Title: Zymomonas mobilis ZMO1100 Nucleotidyl transferase

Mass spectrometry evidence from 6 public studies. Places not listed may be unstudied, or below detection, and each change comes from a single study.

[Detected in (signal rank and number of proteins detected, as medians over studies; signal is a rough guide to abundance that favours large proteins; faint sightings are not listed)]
cultured cells; no. 400 of 1500 (6 studies, 210 to 590)

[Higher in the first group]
Zymomonas mobilis ZM4 cultures grown anaerobically; 25% hydrolysate vs minimal medium: 1.5x (n=3)
Zymomonas mobilis ZM4 cultures grown anaerobically; 50% hydrolysate vs minimal medium: 2.1x (n=3)
Zymomonas mobilis ZM4 cultures grown anaerobically; 100% hydrolysate vs minimal medium: 2.6x (n=3)

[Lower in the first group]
cell pellets of Zymomonas mobilis ZM4 expressing Caulobacter crescentus glycosyl hydrolase GH3; cellobiose-adapted growth vs glucose growth: 2.4x (n=3)
Zymomonas mobilis ZM4 cells grown in minimal medium with glucose vs Zymomonas mobilis ZM4 cells grown in rich medium with glucose; minimal vs rich medium, anaerobic, growth phase: 1.6x (n=3)
Zymomonas mobilis ZM4 cells grown in minimal medium with glucose vs Zymomonas mobilis ZM4 cells grown in rich medium with glucose; minimal vs rich medium, anaerobic, stationary phase: 2.2x (n=3)